**Uncharacterized protein (PRCP) in Gallus gallus [A0A1D5PVG8]**

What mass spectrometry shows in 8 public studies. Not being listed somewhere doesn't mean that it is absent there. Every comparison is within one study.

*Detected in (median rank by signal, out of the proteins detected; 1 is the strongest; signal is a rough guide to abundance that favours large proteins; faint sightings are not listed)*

- bursa of Fabricius (Gallus gallus with Reticuloendotheliosis virus): rank 900 of 5600 (1 study)
- liver: rank 2500 of 5300 (1 study)
- DT40 cells: rank 2900 of 5100 (2 studies)
- midbrain: rank 3100 of 5800 (1 study)
- brain: rank 3900 of 6300 (1 study)
- chondrogenic micromass culture: rank 4000 of 5900 (1 study)

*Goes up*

- chondrogenic micromass cultures from chicken embryonic limb bud chondroprogenitor cells | day 15 vs day 1 of chondrogenic culture | 2.7× (n=3)
- chondrogenic micromass cultures from chicken embryonic limb bud chondroprogenitor cells | day 6 vs day 1 of chondrogenic culture | 2.4× (n=3)

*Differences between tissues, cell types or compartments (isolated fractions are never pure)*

- Gallus gallus embryo cells | migrasomes (collagen) vs cell body | 2.8× higher (n=3)
- Gallus gallus embryo cells | migrasomes (trypsin) vs cell body | 3.2× higher (n=2)